Title: Macaca mulatta TTYH1, Protein tweety homolog

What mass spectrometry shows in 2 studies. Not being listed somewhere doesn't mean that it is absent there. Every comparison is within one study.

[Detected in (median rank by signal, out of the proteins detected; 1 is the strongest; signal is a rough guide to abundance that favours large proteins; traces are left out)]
- frontal pole  rank 610 of 6000 (1 study)
- supramarginal gyrus  rank 820 of 6200 (1 study)
- hypothalamus  rank 840 of 6100 (1 study)
- entorhinal cortex  rank 430 of 1300 (1 study)
- dorsolateral prefrontal cortex  rank 460 of 1100 (1 study)
- hippocampus  rank 1200 of 5800 (1 study)
- primary visual cortex  rank 550 of 1200 (1 study)
- superior temporal gyrus  rank 1300 of 6000 (1 study)
- pituitary gland  rank 4800 of 7200 (1 study)